**LYR motif containing 1 (LYRM1), Sus scrofa**

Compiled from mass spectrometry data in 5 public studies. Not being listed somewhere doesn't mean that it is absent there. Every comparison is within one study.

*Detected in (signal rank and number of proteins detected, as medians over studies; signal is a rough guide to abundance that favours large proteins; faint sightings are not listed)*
• right atrium: #1600 of 5200 (1 study)
• left atrium: #1800 of 5200 (1 study)
• left ventricle: #1800 of 5000 (1 study)
• heart left ventricle: #1500 of 3500 (1 study)
• right ventricle: #2000 of 5000 (1 study)
• anterior pituitary cells: #2900 of 6400 (1 study)
• pancreatic ductal organoids: #3400 of 8300 (1 study)
• pancreas: #4800 of 6900 (1 study)